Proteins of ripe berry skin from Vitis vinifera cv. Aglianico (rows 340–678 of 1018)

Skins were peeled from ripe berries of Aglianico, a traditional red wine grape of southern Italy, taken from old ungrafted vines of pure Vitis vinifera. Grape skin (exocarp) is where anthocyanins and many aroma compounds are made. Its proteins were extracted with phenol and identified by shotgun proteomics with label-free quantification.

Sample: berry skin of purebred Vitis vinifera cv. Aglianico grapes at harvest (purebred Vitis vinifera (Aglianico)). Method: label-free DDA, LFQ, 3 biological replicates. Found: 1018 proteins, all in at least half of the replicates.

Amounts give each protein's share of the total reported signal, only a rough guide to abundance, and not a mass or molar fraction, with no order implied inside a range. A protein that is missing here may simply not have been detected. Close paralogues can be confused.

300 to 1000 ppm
Glutathione S-transferase (GST4)
Harpin binding protein 1 (HrBP1-1)
S-adenosylmethionine synthase 4 (METK4)
Large ribosomal subunit protein uL16 (RPL10)
Expansin (Vexp-2)
40S ribosomal protein S7 (VITISV_000603)
Uridine 5'-monophosphate synthase (VITISV_003070)
40S ribosomal protein S7 (VITISV_011364)
Vesicle-fusing ATPase (VITISV_011590)
Subtilisin-like protease SBT1.4 (VITISV_014207)
Delta(24)-sterol reductase (VITISV_016141)
Kynurenine formamidase (VITISV_019335)
UDP-glucose 6-dehydrogenase (VITISV_020300)
Elongation factor 1-gamma 2-like (VITISV_021574)
Plasma membrane ATPase (VITISV_027896)
RRM domain-containing protein (VITISV_038162)
Uncharacterized protein (VITISV_038234)
dihydropyrimidine dehydrogenase (NADP(+)) (VITISV_038955)
Carboxypeptidase (VITISV_040054)
DUF7705 domain-containing protein (VITISV_040172)
SKP1-like protein (VITISV_040452)
Triosephosphate isomerase, cytosolic (VITISV_041523)
STI1 domain-containing protein (VITISV_043507)
Photosystem I reaction center subunit III (VIT_00s0125g00280)
oligopeptidase A (VIT_00s0211g00060)
Large ribosomal subunit protein uL15/eL18 domain-containing protein (VIT_00s0225g00020)
Glyoxylate/succinic semialdehyde reductase 1 (VIT_00s0227g00110)
Eukaryotic translation initiation factor 3 subunit E (VIT_00s0252g00070)
Peptidylprolyl isomerase (VIT_00s0260g00060)
Aconitate hydratase (VIT_00s0264g00030)
Ribonuclease (VIT_00s0283g00020)
Subtilisin-like protease SBT5.3 (VIT_00s0454g00010)
T-complex protein 1 subunit eta (VIT_00s0670g00010)
Band 7 domain-containing protein (VIT_01s0011g00540)
UDP-glucose 6-dehydrogenase (VIT_01s0011g00690)
GST C-terminal domain-containing protein (VIT_01s0011g01900)
Ubiquitin receptor RAD23 (VIT_01s0011g03410)
Bet v I/Major latex protein domain-containing protein (VIT_01s0011g05190)
Peroxygenase 4 (VIT_01s0011g05610)
Eukaryotic translation initiation factor 3 subunit I (VIT_01s0011g06630)
Band 7 domain-containing protein (VIT_01s0026g01640)
Ras-related protein RABH1b (VIT_02s0012g00710)
PCI domain-containing protein (VIT_02s0012g02660)
monodehydroascorbate reductase (NADH) (VIT_02s0025g00340)
UBC core domain-containing protein (VIT_02s0025g01050)
UDP-glucose 4-epimerase (VIT_02s0025g01580)
UBX domain-containing protein (VIT_02s0025g04050)
Thaumatin-like protein (VIT_02s0025g04340)
Monocopper oxidase-like protein SKU5 (VIT_02s0154g00080)
40S ribosomal protein S6 (VIT_03s0017g01350)
NADP-dependent oxidoreductase domain-containing protein (VIT_03s0038g00800)
Isopropylmalate dehydrogenase-like domain-containing protein (VIT_03s0038g03120)
Flavin-containing monooxygenase (VIT_03s0038g03130)
N-acyl-aliphatic-L-amino acid amidohydrolase (VIT_03s0038g04040)
SCP domain-containing protein (VIT_03s0088g00710)
Mitochondrial import receptor subunit TOM40-1 (VIT_03s0097g00590)
methylmalonate-semialdehyde dehydrogenase (CoA acylating) (VIT_03s0132g00200)
Cysteine protease (VIT_03s0180g00010)
Coatomer subunit beta (VIT_04s0008g02320)
aspartate--tRNA ligase (VIT_04s0008g03010)
Aspartate aminotransferase (VIT_04s0008g03770)
Protein MEMO1 (VIT_04s0008g06320)
protein-serine/threonine phosphatase (VIT_04s0008g07320)
NAD(P)-binding domain-containing protein (VIT_04s0008g07400)
Isopentenyl diphosphate isomerase II(IPI2) (VIT_04s0023g00600)
26S proteasome non-ATPase regulatory subunit 4 homolog (VIT_04s0023g03620)
Dienelactone hydrolase domain-containing protein (VIT_05s0020g02540)
DUF3700 domain-containing protein (VIT_05s0020g02770)
Type II peroxiredoxin F (VIT_05s0020g02850)
Probable voltage-gated potassium channel subunit beta (VIT_05s0051g00650)
Glutathione reductase (VIT_05s0051g00870)
UspA domain-containing protein (VIT_05s0077g01070)
Large ribosomal subunit protein uL18 C-terminal eukaryotes domain-containing protein (VIT_05s0094g00870)
RuBisCO large subunit-binding protein subunit beta, chloroplastic (VIT_06s0004g00240)
Tubulin alpha chain (VIT_06s0004g00480)
Formate--tetrahydrofolate ligase (VIT_06s0004g01160)
Uncharacterized protein (VIT_06s0004g01910)
NAD-dependent epimerase/dehydratase domain-containing protein (VIT_06s0004g02380)
Clathrin heavy chain (VIT_06s0004g06860)
E1 ubiquitin-activating enzyme (VIT_06s0004g07060)
Strictosidine synthase conserved region domain-containing protein (VIT_06s0009g00850)
ABC transporter domain-containing protein (VIT_06s0061g00410)
Lactoylglutathione lyase (VIT_06s0061g00460)
fumarate hydratase (VIT_07s0005g00880)
Actin-depolymerizing factor (VIT_07s0005g03310)
Succinate dehydrogenase subunit 6, mitochondrial (VIT_07s0005g04750)
AAA+ ATPase domain-containing protein (VIT_07s0005g05160)
Cytochrome b5 heme-binding domain-containing protein (VIT_07s0005g06290)
Ribosomal protein eL8/eL30/eS12/Gadd45 domain-containing protein (VIT_07s0031g01230)
PCI domain-containing protein (VIT_07s0031g01970)
Dienelactone hydrolase domain-containing protein (VIT_07s0104g00410)
Elongation factor Tu (VIT_07s0104g00600)
Proteasome subunit beta (VIT_07s0151g00690)
Heat shock cognate 70 kDa protein (VIT_08s0007g00130)
Uncharacterized protein, chloroplastic (VIT_08s0007g00530)
NADP-dependent oxidoreductase domain-containing protein (VIT_08s0007g01030)
Universal stress protein PHOS32 (VIT_08s0007g01430)
MPN domain-containing protein (VIT_08s0007g01980)
NDR1/HIN1-like protein 1 (VIT_08s0007g02350)
UBC core domain-containing protein (VIT_08s0007g02580)
Ribosomal protein (VIT_08s0007g03340)
Type II peroxiredoxin E (VIT_08s0007g03970)
Strictosidine synthase conserved region domain-containing protein (VIT_08s0007g05370)
enoyl-[acyl-carrier-protein] reductase (NADH) (VIT_08s0007g06390)
Plastid lipid-associated protein/fibrillin conserved domain-containing protein (VIT_08s0007g06480)
Small ribosomal subunit protein uS7 domain-containing protein (VIT_08s0007g07220)
3-oxoacyl-[acyl-carrier-protein] reductase FabG (VIT_08s0040g01190)
glutathione transferase (VIT_08s0040g03100)
L-ascorbate peroxidase (VIT_08s0040g03150)
V-type proton ATPase subunit E (VIT_08s0056g00620)
Uncharacterized protein (VIT_08s0058g00820)
AAA+ ATPase domain-containing protein (VIT_09s0002g00170)
30S ribosomal protein S3, chloroplastic (VIT_09s0002g01460)
Uncharacterized protein (VIT_09s0002g01620)
60S ribosomal protein L28-2 (VIT_09s0002g02560)
AAA+ ATPase domain-containing protein (VIT_09s0002g05800)
Cytochrome c oxidase subunit 5b-2, mitochondrial (VIT_09s0002g06000)
14-3-3 domain-containing protein (VIT_10s0003g01240)
Obg-like ATPase 1 (VIT_10s0003g05020)
Tubulin beta chain (VIT_10s0003g05320)
DUF6817 domain-containing protein (VIT_10s0071g00840)
Pyruvate kinase (VIT_10s0071g01060)
NTF2-related export protein (VIT_10s0116g00570)
F-ATPase gamma subunit (VIT_10s0116g01740)
Eukaryotic translation initiation factor 5A (VIT_11s0016g00020)
Peroxiredoxin Q (VIT_11s0016g00560)
Thiol protease aleurain-like (VIT_11s0016g01070)
asparagine--tRNA ligase (VIT_11s0016g02680)
3-hydroxyisobutyryl-CoA hydrolase (VIT_11s0016g04290)
40S ribosomal protein S12 (VIT_11s0037g00080)
Heat shock 70 kDa protein (VIT_11s0037g00510)
60S ribosomal protein L7-4 (VIT_11s0052g00290)
Mitochondrial outer membrane protein porin 6 (VIT_11s0052g01030)
AAA+ ATPase domain-containing protein (VIT_12s0028g01600)
Transmembrane 9 superfamily member (VIT_12s0035g00280)
protein disulfide-isomerase (VIT_12s0059g01560)
Citrate synthase (VIT_12s0142g00610)
Chorismate synthase (VIT_13s0019g04190)
Histone H2B (VIT_13s0019g05370)
Clathrin light chain (VIT_13s0067g00550)
Nascent polypeptide-associated complex subunit alpha-like protein (VIT_13s0067g00710)
Phosphoinositide phospholipase C (VIT_13s0067g00900)
Cytochrome c oxidase subunit 6b-1 (VIT_13s0067g03800)
Cytochrome c oxidase subunit 6b-1 (VIT_13s0067g03810)
40S ribosomal protein S17 (VIT_13s0073g00120)
Dihydrolipoamide acetyltransferase component of pyruvate dehydrogenase complex (VIT_13s0074g00150)
protein-synthesizing GTPase (VIT_13s0074g00310)
HMA domain-containing protein (VIT_13s0074g00770)
40S ribosomal protein S24 (VIT_14s0030g01620)
Calreticulin (VIT_14s0060g01290)
Mitochondrial phosphate carrier protein 3, mitochondrial (VIT_14s0068g01260)
V-type proton ATPase subunit C (VIT_14s0068g01280)
Peptidyl-prolyl cis-trans isomerase (VIT_14s0081g00700)
Glucose-6-phosphate 1-dehydrogenase (VIT_14s0171g00490)
Succinate dehydrogenase [ubiquinone] iron-sulfur subunit, mitochondrial (VIT_14s0219g00150)
Hyaluronan/mRNA-binding protein domain-containing protein (VIT_15s0021g01420)
T-complex protein 1 subunit alpha (VIT_15s0021g02230)
chitinase (VIT_15s0046g01570)
GH18 domain-containing protein (VIT_15s0046g01600)
Short-chain dehydrogenase/reductase (VIT_15s0046g03580)
arginase (VIT_15s0048g00420)
Small ribosomal subunit protein uS15 N-terminal domain-containing protein (VIT_15s0048g00670)
phosphoenolpyruvate carboxykinase (ATP) (VIT_16s0039g01680)
RRM domain-containing protein (VIT_16s0039g01860)
Oxalate--CoA ligase (VIT_16s0050g00390)
C2 domain-containing protein (VIT_16s0050g00850)
Luminal-binding protein 5 (VIT_16s0098g01580)
Importin N-terminal domain-containing protein (VIT_16s0098g01630)
Alpha-mannosidase (VIT_17s0000g00290)
EF-hand domain-containing protein (VIT_17s0000g00580)
argininosuccinate synthase (VIT_17s0000g01690)
Tr-type G domain-containing protein (VIT_17s0000g02860)
Agmatine deiminase (VIT_17s0000g04660)
40S ribosomal protein S19-3 (VIT_17s0000g06980)
aminobutyraldehyde dehydrogenase (VIT_17s0000g07650)
MI domain-containing protein (VIT_17s0000g09870)
26S proteasome regulatory subunit RPN7 (VIT_17s0000g10250)
Succinate--CoA ligase (VIT_17s0053g00120)
CCT-beta (VIT_18s0001g00480)
Proteasome subunit beta (VIT_18s0001g02260)
Succinate dehydrogenase subunit 5, mitochondrial (VIT_18s0001g10780)
26S proteasome non-ATPase regulatory subunit 14-like (VIT_18s0001g10820)
Glucose-6-phosphate isomerase (VIT_18s0001g12370)
Peroxidase (VIT_18s0072g00160)
Dolichyl-diphosphooligosaccharide--protein glycosyltransferase subunit 1 (VIT_18s0122g00890)
TOM1-like protein 1 (VIT_19s0014g00550)
3-deoxy-manno-octulosonate cytidylyltransferase (VIT_19s0014g02840)
DUF3700 domain-containing protein (VIT_19s0014g03130)
DNA damage-inducible protein 1 (VIT_19s0015g01400)
Sulfurtransferase (VIT_19s0085g00260)
Metacaspase-5 (VIT_19s0085g01030)
Flavonoid 3-hydroxylase (VvF3h3)

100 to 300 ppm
Ubiquinol oxidase (Aox2)
Auxin-repressed protein (ARP1)
Chalcone synthase (CHS)
Chalcone synthase (CHS3)
Cytochrome b (cob2)
Chloroplast chaperonin 21 (cpn21)
Cyanate hydratase (CYN)
Eukaryotic translation initiation factor 6 (EIF6)
Isoflavone reductase-like protein 6 (ifrl6)
Leucoanthocyanidin dioxygenase (KyLDOX1)
Adenylosuccinate synthetase, chloroplastic (PURA)
glutathione transferase (VITISV_001109)
Coatomer subunit beta (VITISV_004513)
Glyceraldehyde-3-phosphate dehydrogenase (VITISV_007003)
DJ-1/PfpI domain-containing protein (VITISV_008479)
Thaumatin-like protein (VITISV_010558)
Ricin B lectin domain-containing protein (VITISV_015741)
Dienelactone hydrolase domain-containing protein (VITISV_016685)
Serpin domain-containing protein (VITISV_021647)
Xylulose kinase (VITISV_026788)
NADH:ubiquinone reductase (non-electrogenic) (VITISV_027063)
Fe2OG dioxygenase domain-containing protein (VITISV_029566)
WIT1/2 N-terminal helical bundle domain-containing protein (VITISV_033286)
Haloacid dehalogenase-like hydrolase domain-containing protein Sgpp (VITISV_037281)
Cell division cycle protein 48-like (VITISV_038729)
non-specific serine/threonine protein kinase (VITISV_039919)
H(+)-transporting two-sector ATPase (VIT_00s0246g00220)
NAD(P)H dehydrogenase (quinone) (VIT_00s0271g00110)
GST N-terminal domain-containing protein (VIT_00s0317g00050)
NADH-quinone oxidoreductase subunit D domain-containing protein (VIT_00s0332g00160)
malate dehydrogenase (VIT_00s0373g00040)
Heat shock 70 kDa protein, mitochondrial (VIT_00s0415g00030)
Acetyl-CoA acetyltransferase, cytosolic 2 (VIT_00s0531g00050)
Hyaluronan/mRNA-binding protein domain-containing protein (VIT_00s0620g00020)
Eukaryotic translation initiation factor 3 subunit D (VIT_00s0880g00020)
Uncharacterized protein (VIT_00s1506g00010)
Phosphoserine aminotransferase (VIT_00s2607g00010)
UspA domain-containing protein (VIT_01s0011g03690)
aspartate-semialdehyde dehydrogenase (VIT_01s0011g05860)
60S ribosomal protein L34 (VIT_01s0026g02410)
Very-long-chain 3-oxoacyl-CoA reductase 1 (VIT_01s0137g00180)
Proteasome subunit beta (VIT_01s0137g00420)
PCI domain-containing protein (VIT_02s0025g02010)
3-hydroxy-3-methylglutaryl coenzyme A synthase (VIT_02s0025g04580)
Peptidylprolyl isomerase (VIT_03s0017g01060)
V-type proton ATPase subunit a (VIT_03s0038g00290)
Ubiquitin fusion degradation protein 1-like (VIT_03s0038g00750)
L-ascorbate peroxidase (VIT_03s0038g02320)
glycerate dehydrogenase (VIT_03s0038g02510)
J domain-containing protein (VIT_03s0038g04420)
Alpha/beta hydrolase fold-3 domain-containing protein (VIT_03s0063g00830)
4-hydroxy-3-methylbut-2-enyl diphosphate reductase (VIT_03s0063g02030)
Basic secretory protease (VIT_03s0091g00160)
Profilin (VIT_04s0008g00490)
RanBD1 domain-containing protein (VIT_04s0008g01410)
ER membrane protein complex subunit 1 (VIT_04s0008g03620)
Cytochrome b-c1 complex subunit 7 (VIT_04s0008g05000)
Eukaryotic translation initiation factor 3 subunit B (VIT_04s0008g07070)
Histone H3.3 (VIT_04s0023g03120)
pyruvate, phosphate dikinase (VIT_05s0020g02310)
RRM domain-containing protein (VIT_05s0029g00440)
Large ribosomal subunit protein uL14 (VIT_05s0049g01790)
NADP-dependent oxidoreductase domain-containing protein (VIT_05s0062g00980)
Importin subunit alpha (VIT_05s0077g01430)
Bet v I/Major latex protein domain-containing protein (VIT_05s0077g01670)
Large ribosomal subunit protein uL15/eL18 domain-containing protein (VIT_05s0077g02070)
Large ribosomal subunit protein uL4 C-terminal domain-containing protein (VIT_06s0004g00360)
Protein disulfide-isomerase (VIT_06s0004g02890)
Outer envelope pore protein 16, chloroplastic (VIT_06s0004g04700)
Oxysterol-binding protein-related protein 3C (VIT_06s0004g04930)
Expansin (VIT_06s0004g07970)
beta-glucosidase (VIT_06s0009g00810)
FHA domain-containing protein (VIT_06s0009g01670)
Protein groES (VIT_06s0009g02550)
Xyloglucan endotransglucosylase/hydrolase (VIT_06s0061g00550)
Uncharacterized protein (VIT_07s0005g00070)
Co-chaperone protein p23 (VIT_07s0005g00250)
UspA domain-containing protein (VIT_07s0005g00290)
Importin subunit alpha (VIT_07s0005g01100)
small monomeric GTPase (VIT_07s0005g01330)
Peptidyl-prolyl cis-trans isomerase (VIT_07s0005g02410)
NAD-dependent epimerase/dehydratase domain-containing protein (VIT_07s0005g04440)
60S ribosomal protein L13a-4 (VIT_07s0005g06490)
MICOS complex subunit MIC60 (VIT_07s0031g01190)
alanine--glyoxylate transaminase (VIT_07s0031g01330)
Protein SSUH2-like (VIT_08s0007g01660)
60S ribosomal protein L35a-1 (VIT_08s0007g01670)
AB hydrolase-1 domain-containing protein (VIT_08s0007g03440)
monodehydroascorbate reductase (NADH) (VIT_08s0007g03610)
Glutamate dehydrogenase (VIT_08s0007g07400)
galactinol--sucrose galactosyltransferase (VIT_08s0007g08310)
Sucrose-phosphatase (VIT_08s0032g00840)
inorganic diphosphatase (VIT_08s0040g02470)
Large ribosomal subunit protein uL4 C-terminal domain-containing protein (VIT_08s0040g03200)
40S ribosomal protein S4 (VIT_08s0058g00390)
Phosphoinositide phospholipase C (VIT_08s0105g00300)
Plasma membrane ATPase (VIT_09s0002g00130)
Protein ROOT HAIR DEFECTIVE 3 homolog (VIT_09s0002g02200)
Ubiquitin carboxyl-terminal hydrolase (VIT_09s0002g02500)
RNA helicase (VIT_09s0002g06660)
60S ribosomal protein L7-4 (VIT_09s0054g00010)
60S ribosomal protein L32-1 (VIT_10s0003g02650)
60S ribosomal protein L18a (VIT_10s0003g03130)
Ornithine aminotransferase (VIT_10s0003g03870)
RNA helicase (VIT_11s0016g01920)
Glutaredoxin domain-containing protein (VIT_11s0052g00500)
HP domain-containing protein (VIT_11s0052g00670)
Transmembrane protein (VIT_11s0118g00590)
Aspartate aminotransferase (VIT_12s0028g01820)
Uncharacterized protein (VIT_12s0035g01140)
Chlorophyll a-b binding protein, chloroplastic (VIT_12s0055g01110)
UspA domain-containing protein (VIT_12s0134g00430)
Mitochondrial glycoprotein (VIT_13s0019g02350)
SHSP domain-containing protein (VIT_13s0019g03170)
Eukaryotic translation initiation factor 3 subunit F (VIT_13s0019g03470)
Dolichyl-diphosphooligosaccharide--protein glycosyltransferase subunit 1 (VIT_13s0019g04410)
Putative acetyltransferase NATA1-like (VIT_13s0019g04540)
Protein RETICULATA-related 4, chloroplastic (VIT_13s0064g00160)
DnaJ protein-like (VIT_13s0073g00560)
EF-hand domain-containing protein (VIT_13s0156g00120)
NAD-dependent epimerase/dehydratase domain-containing protein (VIT_14s0030g02180)
Large ribosomal subunit protein uL15/eL18 domain-containing protein (VIT_14s0060g01930)
Elongation factor Tu (VIT_14s0066g00220)
Cytochrome b-c1 complex subunit Rieske, mitochondrial (VIT_14s0068g01030)
Translocon-associated protein subunit beta (VIT_14s0068g01370)
allene-oxide cyclase (VIT_14s0083g00110)
V-type proton ATPase subunit (VIT_14s0108g00080)
serine--tRNA ligase (VIT_14s0128g00370)
Chlorophyll a-b binding protein, chloroplastic (VIT_15s0024g00040)
Methylenetetrahydrofolate reductase (VIT_15s0024g00070)
Remorin (VIT_15s0046g03180)
Phosphomannomutase (VIT_15s0046g03520)
Short-chain dehydrogenase/reductase (VIT_15s0046g03570)
Plectin/eS10 N-terminal domain-containing protein (VIT_16s0050g01160)
Gamma carbonic anhydrase-like 2, mitochondrial (VIT_17s0000g01240)
malate dehydrogenase (VIT_17s0000g06270)
T-complex protein 1 subunit gamma (VIT_17s0000g08170)
Nascent polypeptide-associated complex subunit beta (VIT_17s0053g00620)
L-ascorbate oxidase-like (VIT_18s0001g00470)
Thylakoid lumenal 29 kDa protein, chloroplastic (VIT_18s0001g06370)
Naringenin,2-oxoglutarate 3-dioxygenase (VIT_18s0001g14310)
Inhibitor I9 domain-containing protein (VIT_18s0117g00130)
Malate dehydrogenase (VIT_19s0014g01640)
Homogentisate 1,2-dioxygenase (VIT_19s0014g01800)
Cytochrome b6-f complex iron-sulfur subunit (VIT_19s0014g03850)
GOLD domain-containing protein (VIT_19s0015g00700)
NADH dehydrogenase [ubiquinone] flavoprotein 1, mitochondrial (VIT_19s0027g00780)